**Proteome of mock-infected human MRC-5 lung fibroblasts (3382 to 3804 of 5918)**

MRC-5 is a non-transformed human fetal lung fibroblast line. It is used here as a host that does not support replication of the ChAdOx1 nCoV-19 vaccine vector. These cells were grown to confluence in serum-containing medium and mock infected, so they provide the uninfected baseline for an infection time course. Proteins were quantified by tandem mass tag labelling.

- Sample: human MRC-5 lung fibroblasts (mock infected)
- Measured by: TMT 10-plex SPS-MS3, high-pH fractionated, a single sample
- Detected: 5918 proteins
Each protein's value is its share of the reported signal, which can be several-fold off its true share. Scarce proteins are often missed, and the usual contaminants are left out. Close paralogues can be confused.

- DTNBP1 Dysbindin: 53 ppm
- HDDC2 5'-deoxynucleotidase HDDC2: 53 ppm
- AKAP8L A-kinase anchor protein 8-like: 53 ppm
- HMOX1 Heme oxygenase 1: 53 ppm
- PPP1R10 Serine/threonine-protein phosphatase 1 regulatory subunit 10: 53 ppm
- GOLM1 Golgi membrane protein 1: 52 ppm
- LIMS2 LIM and senescent cell antigen-like-containing domain protein 2: 52 ppm
- WBP2 WW domain-binding protein 2: 52 ppm
- ATP6AP2 Renin receptor: 52 ppm
- ANKZF1 tRNA endonuclease ANKZF1: 52 ppm
- LOXL1 Lysyl oxidase homolog 1: 52 ppm
- NDUFAF4 NADH dehydrogenase [ubiquinone] 1 alpha subcomplex assembly factor 4: 52 ppm
- AUP1 Lipid droplet-regulating VLDL assembly factor AUP1: 52 ppm
- TNFSF4 Tumor necrosis factor ligand superfamily member 4: 52 ppm
- MGAT2 Alpha-1,6-mannosyl-glycoprotein 2-beta-N-acetylglucosaminyltransferase: 52 ppm
- MSRB2 Methionine-R-sulfoxide reductase B2, mitochondrial: 52 ppm
- KLC4 Kinesin light chain 4: 52 ppm
- SURF6 Surfeit locus protein 6: 52 ppm
- CDK5 Cyclin-dependent kinase 5: 52 ppm
- MTFR1L Mitochondrial fission regulator 1-like: 52 ppm
- PSMG1 Proteasome assembly chaperone 1: 52 ppm
- AP5Z1 AP-5 complex subunit zeta-1: 52 ppm
- ACOT8 Acyl-coenzyme A thioesterase 8: 52 ppm
- FHIP2B FHF complex subunit HOOK-interacting protein 2B: 52 ppm
- SNW1 SNW domain-containing protein 1: 52 ppm
- DBR1 Lariat debranching enzyme: 52 ppm
- PRCC Proline-rich protein PRCC: 52 ppm
- DAP Death-associated protein 1: 52 ppm
- GALNT10 Polypeptide N-acetylgalactosaminyltransferase 10: 52 ppm
- UCKL1 Uridine-cytidine kinase-like 1: 52 ppm
- FMR1 Fragile X messenger ribonucleoprotein 1: 52 ppm
- ITGA7 Integrin alpha-7: 52 ppm
- CLSTN1 Calsyntenin-1: 52 ppm
- LAMTOR2 Ragulator complex protein LAMTOR2: 52 ppm
- UBAP1 Ubiquitin-associated protein 1: 52 ppm
- PSMF1 Proteasome inhibitor PI31 subunit: 52 ppm
- PRCP Lysosomal Pro-X carboxypeptidase: 52 ppm
- UNC119 Protein unc-119 homolog A: 52 ppm
- VTI1A Vesicle transport through interaction with t-SNAREs homolog 1A: 52 ppm
- MAP1LC3A Microtubule-associated protein 1 light chain 3 alpha: 52 ppm
- GXYLT1 Glucoside xylosyltransferase 1: 52 ppm
- BCKDHB 2-oxoisovalerate dehydrogenase subunit beta, mitochondrial: 52 ppm
- CDKN1A Cyclin-dependent kinase inhibitor 1: 52 ppm
- EXOSC6 Exosome complex component MTR3: 51 ppm
- TRAPPC6B Trafficking protein particle complex subunit 6B: 51 ppm
- TMBIM6 Bax inhibitor 1: 51 ppm
- CREB3L1 Cyclic AMP-responsive element-binding protein 3-like protein 1: 51 ppm
- CALHM5 Calcium homeostasis modulator protein 5: 51 ppm
- BCCIP BRCA2 and CDKN1A-interacting protein: 51 ppm
- POLR2G DNA-directed RNA polymerase II subunit RPB7: 51 ppm
- MRPS6 Small ribosomal subunit protein bS6m: 51 ppm
- FBXW11 F-box/WD repeat-containing protein 11: 51 ppm
- CEND1 Cell cycle exit and neuronal differentiation protein 1: 51 ppm
- PIGU GPI-anchor transamidase component PIGU: 51 ppm
- ANAPC4 Anaphase-promoting complex subunit 4: 51 ppm
- TBL3 Transducin beta-like protein 3: 51 ppm
- Mgu Uroporphyrinogen-III synthase: 51 ppm
- FN3K Fructosamine-3-kinase: 51 ppm
- NDUFB7 NADH dehydrogenase [ubiquinone] 1 beta subcomplex subunit 7: 51 ppm
- NUDT3 Diphosphoinositol polyphosphate phosphohydrolase 1: 51 ppm
- NMNAT1 Nicotinamide/nicotinic acid mononucleotide adenylyltransferase 1: 51 ppm
- RAB24 Ras-related protein Rab-24: 51 ppm
- BMS1 Ribosome biogenesis protein BMS1 homolog: 51 ppm
- SPRYD4 SPRY domain-containing protein 4: 51 ppm
- ZER1 Protein zer-1 homolog: 51 ppm
- ABHD12 Lysophosphatidylserine lipase ABHD12: 51 ppm
- INTS13 Integrator complex subunit 13: 51 ppm
- TAPBPL Tapasin-related protein: 51 ppm
- UAP1L1 UDP-N-acetylhexosamine pyrophosphorylase-like protein 1: 51 ppm
- UBXN7 UBX domain-containing protein 7: 51 ppm
- FYTTD1 UAP56-interacting factor: 50 ppm
- MEPCE 7SK snRNA methylphosphate capping enzyme: 50 ppm
- USP16 Ubiquitin carboxyl-terminal hydrolase 16: 50 ppm
- CDR2L Cerebellar degeneration-related protein 2-like: 50 ppm
- H1-0 Histone H1.0: 50 ppm
- NFU1 NFU1 iron-sulfur cluster scaffold homolog, mitochondrial: 50 ppm
- TMEM126A Transmembrane protein 126A: 50 ppm
- PITHD1 PITH domain-containing protein 1: 50 ppm
- EXOC6 Exocyst complex component 6: 50 ppm
- TMEM106B Transmembrane protein 106B: 50 ppm
- CDKAL1 Threonylcarbamoyladenosine tRNA methylthiotransferase: 50 ppm
- RGS19 Regulator of G-protein signaling 19: 50 ppm
- RBM42 RNA-binding protein 42: 50 ppm
- RGS20 Regulator of G-protein signaling 20: 50 ppm
- DCP1A mRNA-decapping enzyme 1A: 50 ppm
- PPP2R5C Serine/threonine-protein phosphatase 2A 56 kDa regulatory subunit gamma isoform: 50 ppm
- MICOS13 MICOS complex subunit MIC13: 50 ppm
- NKAP NF-kappa-B-activating protein: 50 ppm
- STX5 Syntaxin-5: 50 ppm
- YARS2 Tyrosine--tRNA ligase, mitochondrial: 50 ppm
- SREK1 Splicing regulatory glutamine/lysine-rich protein 1: 50 ppm
- GCC1 GRIP and coiled-coil domain-containing protein 1: 50 ppm
- MID1 E3 ubiquitin-protein ligase Midline-1: 50 ppm
- LTBP3 Latent-transforming growth factor beta-binding protein 3: 50 ppm
- IFT20 Intraflagellar transport protein 20 homolog: 50 ppm
- TIA1 Cytotoxic granule associated RNA binding protein TIA1: 50 ppm
- NDUFB8 NADH dehydrogenase [ubiquinone] 1 beta subcomplex subunit 8, mitochondrial: 50 ppm
- COMP Cartilage oligomeric matrix protein: 50 ppm
- LAMP2 Lysosome-associated membrane glycoprotein 2: 50 ppm
- PHKA2 Phosphorylase b kinase regulatory subunit alpha, liver isoform: 50 ppm
- DDX56 Probable ATP-dependent RNA helicase DDX56: 50 ppm
- IKBKE Inhibitor of nuclear factor kappa-B kinase subunit epsilon: 49 ppm
- AAGAB Alpha- and gamma-adaptin-binding protein p34: 49 ppm
- ARL8A ADP-ribosylation factor-like protein 8A: 49 ppm
- HTATIP2 Protein HTATIP2: 49 ppm
- SLC9A6 Sodium/hydrogen exchanger 6: 49 ppm
- TRIM33 E3 ubiquitin-protein ligase TRIM33: 49 ppm
- PBLD Phenazine biosynthesis-like domain-containing protein: 49 ppm
- LPGAT1 Acyl-CoA:lysophosphatidylglycerol acyltransferase 1: 49 ppm
- DNTTIP2 Deoxynucleotidyltransferase terminal-interacting protein 2: 49 ppm
- LTV1 Protein LTV1 homolog: 49 ppm
- AP4B1 AP-4 complex subunit beta-1: 49 ppm
- NRP1 Neuropilin-1: 49 ppm
- DCP1B mRNA-decapping enzyme 1B: 49 ppm
- C19orf53 Leydig cell tumor 10 kDa protein homolog: 49 ppm
- COPS7B COP9 signalosome complex subunit 7b: 49 ppm
- PHC2 Polyhomeotic-like protein 2: 49 ppm
- BRD8 Bromodomain-containing protein 8: 49 ppm
- INPP5K Inositol polyphosphate 5-phosphatase K: 49 ppm
- CHPF Chondroitin sulfate synthase 2: 49 ppm
- SAR1B Small COPII coat GTPase SAR1B: 49 ppm
- PEF1 Peflin: 49 ppm
- RBM3 RNA-binding protein 3: 49 ppm
- ZNRD2 Protein ZNRD2: 49 ppm
- SNRNP27 U4/U6.U5 small nuclear ribonucleoprotein 27 kDa protein: 49 ppm
- ENOPH1 Enolase-phosphatase E1: 49 ppm
- MAPK8 Mitogen-activated protein kinase 8: 49 ppm
- INTS4 Integrator complex subunit 4: 49 ppm
- ANKIB1 Ankyrin repeat and IBR domain-containing protein 1: 49 ppm
- PCBD1 Pterin-4-alpha-carbinolamine dehydratase: 49 ppm
- TRAPPC4 Trafficking protein particle complex subunit 4: 49 ppm
- IREB2 Iron-responsive element-binding protein 2: 49 ppm
- IFT81 Intraflagellar transport protein 81 homolog: 49 ppm
- HSDL1 Inactive hydroxysteroid dehydrogenase-like protein 1: 49 ppm
- MDP1 Magnesium-dependent phosphatase 1: 48 ppm
- NCOR1 Nuclear receptor corepressor 1: 48 ppm
- TMEM33 Transmembrane protein 33: 48 ppm
- ARHGEF6 Rho guanine nucleotide exchange factor 6: 48 ppm
- UBE2R2 Ubiquitin-conjugating enzyme E2 R2: 48 ppm
- CSGALNACT2 Chondroitin sulfate N-acetylgalactosaminyltransferase 2: 48 ppm
- KGD4 Alpha-ketoglutarate dehydrogenase component 4: 48 ppm
- MAX Protein max: 48 ppm
- AGPAT1 1-acyl-sn-glycerol-3-phosphate acyltransferase alpha: 48 ppm
- CUEDC2 CUE domain-containing protein 2: 48 ppm
- MRPL58 Large ribosomal subunit protein mL62: 48 ppm
- PSPH Phosphoserine phosphatase: 48 ppm
- CTSZ Cathepsin Z: 48 ppm
- PGPEP1 Pyroglutamyl-peptidase 1: 48 ppm
- STK25 Serine/threonine-protein kinase 25: 48 ppm
- STX2 Syntaxin-2: 48 ppm
- HLCS Biotin--protein ligase: 48 ppm
- POLR1A DNA-directed RNA polymerase I subunit RPA1: 48 ppm
- RMDN2 Regulator of microtubule dynamics protein 2: 48 ppm
- NDUFB10 NADH dehydrogenase [ubiquinone] 1 beta subcomplex subunit 10: 48 ppm
- HS2ST1 Heparan sulfate 2-O-sulfotransferase 1: 48 ppm
- REEP2 Receptor expression-enhancing protein 2: 48 ppm
- UPP1 Uridine phosphorylase 1: 48 ppm
- LYPLAL1 Lysophospholipase-like protein 1: 48 ppm
- MTARC2 Mitochondrial amidoxime reducing component 2: 48 ppm
- HSPB8 Heat shock protein beta-8: 48 ppm
- SPIRE1 Protein spire homolog 1: 48 ppm
- LDLRAP1 Low density lipoprotein receptor adapter protein 1: 48 ppm
- PSMB9 Proteasome subunit beta type-9: 48 ppm
- TOMM22 Mitochondrial import receptor subunit TOM22 homolog: 48 ppm
- GGPS1 Geranylgeranyl pyrophosphate synthase: 48 ppm
- CARNMT1 Carnosine N-methyltransferase: 48 ppm
- EXOSC9 Exosome complex component RRP45: 48 ppm
- EIF1AD Probable RNA-binding protein EIF1AD: 48 ppm
- BOLA3 BolA-like protein 3: 48 ppm
- BECN1 Beclin-1: 47 ppm
- ZMYND8 MYND-type zinc finger-containing chromatin reader ZMYND8: 47 ppm
- PGAM5 Serine/threonine-protein phosphatase PGAM5, mitochondrial: 47 ppm
- ICAM5 Intercellular adhesion molecule 5: 47 ppm
- TRIAP1 TP53-regulated inhibitor of apoptosis 1: 47 ppm
- NFAT5 Nuclear factor of activated T-cells 5: 47 ppm
- RNGTT mRNA-capping enzyme: 47 ppm
- ATP5F1E ATP synthase F(1) complex subunit epsilon, mitochondrial: 47 ppm
- PARD3B Partitioning defective 3 homolog B: 47 ppm
- CYP2S1 Cytochrome P450 2S1: 47 ppm
- WWTR1 WW domain-containing transcription regulator protein 1: 47 ppm
- PTTG1IP Pituitary tumor-transforming gene 1 protein-interacting protein: 47 ppm
- CABIN1 Calcineurin-binding protein cabin-1: 47 ppm
- PAK1IP1 p21-activated protein kinase-interacting protein 1: 47 ppm
- C8orf82 UPF0598 protein C8orf82: 47 ppm
- WDR75 WD repeat-containing protein 75: 47 ppm
- SPTBN4 Spectrin beta chain, non-erythrocytic 4: 47 ppm
- HDHD2 Haloacid dehalogenase-like hydrolase domain-containing protein 2: 47 ppm
- NUBP2 Cytosolic Fe-S cluster assembly factor NUBP2: 47 ppm
- MIF4GD MIF4G domain-containing protein: 47 ppm
- SMPDL3A Cyclic GMP-AMP phosphodiesterase SMPDL3A: 47 ppm
- CEP131 Centrosomal protein of 131 kDa: 47 ppm
- BAG4 BAG family molecular chaperone regulator 4: 47 ppm
- PHLDA3 Pleckstrin homology-like domain family A member 3: 47 ppm
- FBXW8 F-box/WD repeat-containing protein 8: 47 ppm
- RBM15B Putative RNA-binding protein 15B: 47 ppm
- TIMP3 Metalloproteinase inhibitor 3: 47 ppm
- MTIF3 Translation initiation factor IF-3, mitochondrial: 47 ppm
- TIMMDC1 Complex I assembly factor TIMMDC1, mitochondrial: 47 ppm
- CD2BP2 CD2 antigen cytoplasmic tail-binding protein 2: 47 ppm
- CLEC11A C-type lectin domain family 11 member A: 47 ppm
- TPST1 Protein-tyrosine sulfotransferase 1: 47 ppm
- FAM120C Constitutive coactivator of PPAR-gamma-like protein 2: 47 ppm
- GALK2 N-acetylgalactosamine kinase: 47 ppm
- DPP8 Dipeptidyl peptidase 8: 47 ppm
- LIN7C Protein lin-7 homolog C: 47 ppm
- THOC6 THO complex subunit 6: 47 ppm
- CASKIN2 Caskin-2: 47 ppm
- BACC1 BPTF-associated chromatin complex component 1: 47 ppm
- SUOX Sulfite oxidase, mitochondrial: 47 ppm
- CORO1A Coronin-1A: 47 ppm
- MMGT1 ER membrane protein complex subunit 5: 47 ppm
- RAB8B Ras-related protein Rab-8B: 47 ppm
- CALB2 Calretinin: 46 ppm
- PIH1D1 PIH1 domain-containing protein 1: 46 ppm
- CEP41 Centrosomal protein of 41 kDa: 46 ppm
- UBE2G1 Ubiquitin-conjugating enzyme E2 G1: 46 ppm
- KDM2A Lysine-specific demethylase 2A: 46 ppm
- MTX2 Metaxin-2: 46 ppm
- NRP2 Neuropilin-2: 46 ppm
- MAIP1 m-AAA protease-interacting protein 1, mitochondrial: 46 ppm
- COX7C Cytochrome c oxidase subunit 7C, mitochondrial: 46 ppm
- CASP7 Caspase-7: 46 ppm
- WDR45B WD repeat domain phosphoinositide-interacting protein 3: 46 ppm
- ATG12 Ubiquitin-like protein ATG12: 46 ppm
- SLC25A4 ADP/ATP translocase 1: 46 ppm
- ICMT Protein-S-isoprenylcysteine O-methyltransferase: 46 ppm
- TRIM38 E3 ubiquitin-protein ligase TRIM38: 46 ppm
- INMT Indolethylamine N-methyltransferase: 46 ppm
- VPS9D1 VPS9 domain-containing protein 1: 46 ppm
- MRPS26 Small ribosomal subunit protein mS26: 46 ppm
- YTHDF1 YTH domain-containing family protein 1: 46 ppm
- CFAP20 Cilia- and flagella-associated protein 20: 46 ppm
- ANKRD50 Ankyrin repeat domain-containing protein 50: 46 ppm
- PPP4R2 Serine/threonine-protein phosphatase 4 regulatory subunit 2: 46 ppm
- SF3B4 Splicing factor 3B subunit 4: 46 ppm
- BCL9L B-cell CLL/lymphoma 9-like protein: 46 ppm
- SREBF2 Sterol regulatory element-binding protein 2: 46 ppm
- VPS72 Vacuolar protein sorting-associated protein 72 homolog: 46 ppm
- CYB5R4 Cytochrome b5 reductase 4: 46 ppm
- SF3B5 Splicing factor 3B subunit 5: 46 ppm
- ZC3H4 Zinc finger CCCH domain-containing protein 4: 46 ppm
- TMEM30A Cell cycle control protein 50A: 46 ppm
- TRIM2 Tripartite motif-containing protein 2: 46 ppm
- GABARAP Gamma-aminobutyric acid receptor-associated protein: 45 ppm
- NAT14 Probable N-acetyltransferase 14: 45 ppm
- SZRD1 SUZ RNA-binding domain-containing: 45 ppm
- ZNF330 Zinc finger protein 330: 45 ppm
- SLC2A10 Solute carrier family 2, facilitated glucose transporter member 10: 45 ppm
- RBM34 RNA-binding protein 34: 45 ppm
- PIK3CA Phosphatidylinositol 4,5-bisphosphate 3-kinase catalytic subunit alpha isoform: 45 ppm
- SCAMP4 Secretory carrier-associated membrane protein 4: 45 ppm
- SEC14L2 SEC14-like protein 2: 45 ppm
- CCND3 G1/S-specific cyclin-D3: 45 ppm
- DNTTIP1 Deoxynucleotidyltransferase terminal-interacting protein 1: 45 ppm
- BCL10 B-cell lymphoma/leukemia 10: 45 ppm
- BCS1L Mitochondrial chaperone BCS1: 45 ppm
- DIPK1A Divergent protein kinase domain 1A: 45 ppm
- PDP1 [Pyruvate dehydrogenase [acetyl-transferring]]-phosphatase 1, mitochondrial: 45 ppm
- FLYWCH2 FLYWCH family member 2: 45 ppm
- SLC25A31 ADP/ATP translocase 4: 45 ppm
- ENDOG Endonuclease G, mitochondrial: 45 ppm
- RHBDD2 Rhomboid domain-containing protein 2: 45 ppm
- UBP1 Upstream-binding protein 1: 45 ppm
- POLR1C DNA-directed RNA polymerases I and III subunit RPAC1: 45 ppm
- N4BP1 NEDD4-binding protein 1: 45 ppm
- GPD1L Glycerol-3-phosphate dehydrogenase 1-like protein: 45 ppm
- MRPL11 Large ribosomal subunit protein uL11m: 45 ppm
- DCAF1 DDB1- and CUL4-associated factor 1: 45 ppm
- CHD3 Chromodomain-helicase-DNA-binding protein 3: 45 ppm
- PLGRKT Plasminogen receptor (KT): 45 ppm
- TFE3 Transcription factor E3: 45 ppm
- SMIM12 Small integral membrane protein 12: 45 ppm
- AKAP10 A-kinase anchor protein 10, mitochondrial: 45 ppm
- RBM6 RNA-binding protein 6: 45 ppm
- WDR18 WD repeat-containing protein 18: 45 ppm
- MTMR12 Myotubularin-related protein 12: 45 ppm
- MROH1 Maestro heat-like repeat-containing protein family member 1: 45 ppm
- DARS2 Aspartate--tRNA ligase, mitochondrial: 45 ppm
- CDK16 Cyclin-dependent kinase 16: 45 ppm
- HLA-E HLA class I histocompatibility antigen, alpha chain E: 45 ppm
- YIF1B Protein YIF1B: 45 ppm
- SMAD4 Mothers against decapentaplegic homolog 4: 45 ppm
- MPC2 Mitochondrial pyruvate carrier 2: 45 ppm
- TBX3 T-box transcription factor TBX3: 45 ppm
- PANX1 Pannexin-1: 45 ppm
- CD82 CD82 antigen: 45 ppm
- SMAD5 Mothers against decapentaplegic homolog 5: 44 ppm
- RANBP9 Ran-binding protein 9: 44 ppm
- SESTD1 SEC14 domain and spectrin repeat-containing protein 1: 44 ppm
- STXBP4 Syntaxin-binding protein 4: 44 ppm
- NOP14 Nucleolar protein 14: 44 ppm
- SNCA Alpha-synuclein: 44 ppm
- USP25 Ubiquitin carboxyl-terminal hydrolase 25: 44 ppm
- TIMM9 Mitochondrial import inner membrane translocase subunit Tim9: 44 ppm
- SLC7A2 Cationic amino acid transporter 2: 44 ppm
- TRAPPC1 Trafficking protein particle complex subunit 1: 44 ppm
- MTMR10 Myotubularin-related protein 10: 44 ppm
- GREM1 Gremlin-1: 44 ppm
- BIRC2 Baculoviral IAP repeat-containing protein 2: 44 ppm
- MSTO1 Protein misato homolog 1: 44 ppm
- ZFYVE26 Zinc finger FYVE domain-containing protein 26: 44 ppm
- MRPS23 Small ribosomal subunit protein mS23: 44 ppm
- GPN1 GPN-loop GTPase 1: 44 ppm
- RFC2 Replication factor C subunit 2: 44 ppm
- KLHL22 Kelch-like protein 22: 44 ppm
- RBSN Rabenosyn-5: 44 ppm
- PHLDB2 Pleckstrin homology-like domain family B member 2: 44 ppm
- NACAD NAC-alpha domain-containing protein 1: 44 ppm
- PDCD2L Programmed cell death protein 2-like: 44 ppm
- HDHD5 Haloacid dehalogenase-like hydrolase domain-containing 5: 44 ppm
- TSPYL1 Testis-specific Y-encoded-like protein 1: 44 ppm
- DAPK1 Death-associated protein kinase 1: 44 ppm
- MSRB3 Methionine-R-sulfoxide reductase B3: 44 ppm
- AGAP1 Arf-GAP with GTPase, ANK repeat and PH domain-containing protein 1: 44 ppm
- PUDP Pseudouridine-5'-phosphatase: 44 ppm
- PRPF38B Pre-mRNA-splicing factor 38B: 44 ppm
- CHD1 Chromodomain-helicase-DNA-binding protein 1: 44 ppm
- MRPS10 Small ribosomal subunit protein uS10m: 44 ppm
- C17orf75 Protein Njmu-R1: 44 ppm
- NFX1 Transcriptional repressor NF-X1: 44 ppm
- LGALS8 Galectin-8: 44 ppm
- ANAPC7 Anaphase-promoting complex subunit 7: 44 ppm
- ATP5IF1 ATPase inhibitor, mitochondrial: 44 ppm
- URI1 Unconventional prefoldin RPB5 interactor 1: 44 ppm
- ACSS3 Acyl-CoA synthetase short-chain family member 3, mitochondrial: 44 ppm
- COMMD10 COMM domain-containing protein 10: 44 ppm
- GOLPH3 Golgi phosphoprotein 3: 43 ppm
- CUEDC1 CUE domain-containing protein 1: 43 ppm
- CDC123 Translation initiation factor eIF2 assembly protein: 43 ppm
- NDUFB6 NADH dehydrogenase [ubiquinone] 1 beta subcomplex subunit 6: 43 ppm
- DHX32 Putative pre-mRNA-splicing factor ATP-dependent RNA helicase DHX32: 43 ppm
- SSR3 Translocon-associated protein subunit gamma: 43 ppm
- SIRT5 NAD-dependent protein deacylase sirtuin-5, mitochondrial: 43 ppm
- CSTF2T Cleavage stimulation factor subunit 2 tau variant: 43 ppm
- MRPL9 Large ribosomal subunit protein bL9m: 43 ppm
- LIMD2 LIM domain-containing protein 2: 43 ppm
- DHX57 Putative ATP-dependent RNA helicase DHX57: 43 ppm
- ETNK1 Ethanolamine kinase 1: 43 ppm
- MRPL21 Large ribosomal subunit protein bL21m: 43 ppm
- GNAI3 Guanine nucleotide-binding protein G(i) subunit alpha-3: 43 ppm
- CACNB3 Voltage-dependent L-type calcium channel subunit beta-3: 43 ppm
- NDST1 Bifunctional heparan sulfate N-deacetylase/N-sulfotransferase 1: 43 ppm
- CERS2 Ceramide synthase 2: 43 ppm
- ZFYVE9 Zinc finger FYVE domain-containing protein 9: 43 ppm
- BACH1 Transcription regulator protein BACH1: 43 ppm
- BNIP3 BCL2/adenovirus E1B 19 kDa protein-interacting protein 3: 43 ppm
- PAK1 Serine/threonine-protein kinase PAK 1: 43 ppm
- UTP6 U3 small nucleolar RNA-associated protein 6 homolog: 43 ppm
- RFC4 Replication factor C subunit 4: 43 ppm
- GTF2H2 General transcription factor IIH subunit 2: 43 ppm
- PIK3R1 Phosphatidylinositol 3-kinase regulatory subunit alpha: 43 ppm
- TLE4 Transducin-like enhancer protein 4: 43 ppm
- CLCN3 H(+)/Cl(-) exchange transporter 3: 43 ppm
- USP34 Ubiquitin carboxyl-terminal hydrolase 34: 43 ppm
- RNF185 E3 ubiquitin-protein ligase RNF185: 43 ppm
- RBM5 RNA-binding protein 5: 43 ppm
- NBR1 Next to BRCA1 gene 1 protein: 43 ppm
- COL4A3 Collagen alpha-3(IV) chain: 43 ppm
- ATG9A Autophagy-related protein 9A: 43 ppm
- MRPL53 Large ribosomal subunit protein mL53: 43 ppm
- ANAPC1 Anaphase-promoting complex subunit 1: 43 ppm
- MBD2 Methyl-CpG-binding domain protein 2: 43 ppm
- ANAPC5 Anaphase-promoting complex subunit 5: 43 ppm
- GTF3C4 General transcription factor 3C polypeptide 4: 43 ppm
- WDR41 WD repeat-containing protein 41: 43 ppm
- COL14A1 Collagen alpha-1(XIV) chain: 43 ppm
- CAB39L Calcium-binding protein 39-like: 43 ppm
- NDUFB3 NADH dehydrogenase [ubiquinone] 1 beta subcomplex subunit 3: 42 ppm
- MORF4L1 Mortality factor 4-like protein 1: 42 ppm
- DCTN5 Dynactin subunit 5: 42 ppm
- SURF1 Surfeit locus protein 1: 42 ppm
- NR2F1 COUP transcription factor 1: 42 ppm
- PNPLA8 Calcium-independent phospholipase A2-gamma: 42 ppm
- BABAM2 BRISC and BRCA1-A complex member 2: 42 ppm
- SPPL2A Signal peptide peptidase-like 2A: 42 ppm
- RTN3 Reticulon-3: 42 ppm
- MRPS25 Small ribosomal subunit protein mS25: 42 ppm
- SLC39A7 Zinc transporter SLC39A7: 42 ppm
- KCTD5 BTB/POZ domain-containing protein KCTD5: 42 ppm
- CPA4 Carboxypeptidase A4: 42 ppm
- SRSF10 Serine/arginine-rich splicing factor 10: 42 ppm
- PRKD2 Serine/threonine-protein kinase D2: 42 ppm
- SLC7A1 High affinity cationic amino acid transporter 1: 42 ppm
- ADISSP Adipose-secreted signaling protein: 42 ppm
- NSMAF Protein FAN: 42 ppm
- C3orf38 Uncharacterized protein C3orf38: 42 ppm
- LNPK Endoplasmic reticulum junction formation protein lunapark: 42 ppm
- NDUFAF1 Complex I intermediate-associated protein 30, mitochondrial: 42 ppm
- CYFIP2 Cytoplasmic FMR1-interacting protein 2: 42 ppm
- MCM3AP Germinal-center associated nuclear protein: 42 ppm
- OGFR Opioid growth factor receptor: 42 ppm
- PGRMC1 Membrane-associated progesterone receptor component 1: 42 ppm
- NAXD ATP-dependent (S)-NAD(P)H-hydrate dehydratase: 42 ppm
- PTMA Prothymosin alpha: 42 ppm
- TANGO6 Transport and Golgi organization protein 6 homolog: 42 ppm
- MICU2 Calcium uptake protein 2, mitochondrial: 42 ppm
- ZNF518B Zinc finger protein 518B: 42 ppm
- DDI2 Protein DDI1 homolog 2: 42 ppm
- UBA52 Ubiquitin-ribosomal protein eL40 fusion protein: 42 ppm
- NEDD4L E3 ubiquitin-protein ligase NEDD4-like: 42 ppm
- TRIM47 E3 ubiquitin-protein ligase TRIM47: 42 ppm
- NHSL2 NHS-like protein 2: 42 ppm
- TIMM10 Mitochondrial import inner membrane translocase subunit Tim10: 42 ppm
- DNAJA3 DnaJ homolog subfamily A member 3, mitochondrial: 42 ppm
- MRPS11 Small ribosomal subunit protein uS11m: 42 ppm
- OSTC Oligosaccharyltransferase complex subunit OSTC: 42 ppm
- NSMCE3 Non-structural maintenance of chromosomes element 3 homolog: 42 ppm
- FBLN1 Fibulin-1: 42 ppm
- MIOS GATOR2 complex protein MIOS: 41 ppm
- PIP4K2C Phosphatidylinositol 5-phosphate 4-kinase type-2 gamma: 41 ppm
- BICC1 Protein bicaudal C homolog 1: 41 ppm
- IGFBP2 Insulin-like growth factor-binding protein 2: 41 ppm
- NUP85 Nuclear pore complex protein Nup85: 41 ppm
- PNKP Bifunctional polynucleotide phosphatase/kinase: 41 ppm
- THBS3 Thrombospondin-3: 41 ppm
- TIMP1 Metalloproteinase inhibitor 1: 41 ppm
- ERCC3 General transcription and DNA repair factor IIH helicase/translocase subunit XPB: 41 ppm
- BAD Bcl2-associated agonist of cell death: 41 ppm
- OSTM1 Osteopetrosis-associated transmembrane protein 1: 41 ppm
- LIG1 DNA ligase 1: 41 ppm
- SLC29A1 Equilibrative nucleoside transporter 1: 41 ppm
- METTL3 N(6)-adenosine-methyltransferase catalytic subunit METTL3: 41 ppm
- DDX39A ATP-dependent RNA helicase DDX39A: 41 ppm